# Jsrp1 Junctional sarcoplasmic reticulum protein 1, Mus musculus [Q3MI48]

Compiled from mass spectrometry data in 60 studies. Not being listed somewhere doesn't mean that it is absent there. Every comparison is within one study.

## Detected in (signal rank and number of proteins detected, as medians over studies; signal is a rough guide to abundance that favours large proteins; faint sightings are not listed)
soleus muscle [rank 340 of 3500 (8 studies, middle half 280 to 660)]
extensor digitorum longus muscle [rank 350 of 3400 (2 studies, 300 to 410)]
muscle-tendon junction [rank 380 of 3400 (1 study)]
skeletal muscle [rank 390 of 3200 (16 studies, middle half 350 to 510)]
gastrocnemius muscle [rank 370 of 2700 (7 studies, 340 to 740)]
skeletal muscle fibers [rank 300 of 1700 (2 studies, 260 to 350)]
muscle [rank 480 of 3500 (3 studies, 440 to 1000)]
quadriceps muscle [rank 470 of 3100 (3 studies, 220 to 2100)]
tibialis anterior muscle [rank 390 of 1900 (4 studies, 250 to 420)]
triceps brachii muscle [rank 400 of 2000 (1 study)]
plantaris muscle [rank 200 of 300 (1 study)]
C2C12 myotubes [rank 740 of 3700 (4 studies, 430 to 2100)]
diaphragm [rank 950 of 6100 (1 study)]
rectus femoris muscle [rank 660 of 2700 (1 study)]
tendon [rank 880 of 3600 (1 study)]
flexor digitorum brevis muscle [rank 660 of 1700 (1 study)]
muscle stem cells [rank 1200 of 5900 (2 studies, 1000 to 1500)]
primary myoblasts [rank 1500 of 5000 (2 studies)]
Y1 cells [rank 2200 of 3400 (1 study)]

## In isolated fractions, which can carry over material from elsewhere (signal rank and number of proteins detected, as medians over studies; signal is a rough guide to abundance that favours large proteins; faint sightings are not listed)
skeletal muscle, soluble fraction [rank 160 of 3100 (1 study)]
skeletal muscle, integral membranes [rank 150 of 1100 (1 study)]
skeletal muscle, myofibrillar fraction [rank 280 of 1100 (1 study)]
skeletal muscle, insoluble fraction [rank 360 of 1800 (1 study)]
gastrocnemius muscle, soluble fraction [rank 700 of 4300 (1 study)]

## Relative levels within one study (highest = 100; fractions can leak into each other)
skeletal muscle 100, muscle-tendon junction 70, tendon 21
skeletal muscle 100, bone marrow 4

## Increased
sorafenib vs DMSO [C2C12 mouse myotubes]: 1.6-fold (n=3)
ERK inhibitor (24 h) vs DMSO [primary myoblasts isolated from mouse gastrocnemius muscle and expanded in culture]: 3.8-fold (n=3)

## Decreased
methyl beta-cyclodextrin (24 h) vs vehicle [membrane fraction of bone marrow cells from INR leukemic mice cultured ex vivo]: 1.7-fold (n=3)
T-cadherin siRNA vs control siRNA [C2C12 mouse myotubes]: 1.6-fold (n=4)

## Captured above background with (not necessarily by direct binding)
neurofascin-155-TurboID proximity labelling vs no-TurboID control [streptavidin pull-downs from sternocleidomastoid muscle of biotin-injected mice]: quantified only in Nfasc-TurboID (n=2)

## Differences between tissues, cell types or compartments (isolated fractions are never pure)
tendon vs central muscle [soleus muscle of mice, dissected into parts]: 4.8-fold lower (n=4)
tendon vs muscle-tendon junction [soleus muscle of mice, dissected into parts]: 3.3-fold lower (n=4)

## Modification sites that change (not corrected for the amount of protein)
S271 phosphorylation (Q3MI48): high KCl (56 mM, 5 min) vs low KCl (5.6 mM, 5 min) [cultured hippocampal neurons from mouse embryos (DIV21)]: 2.2-fold lower (n=4)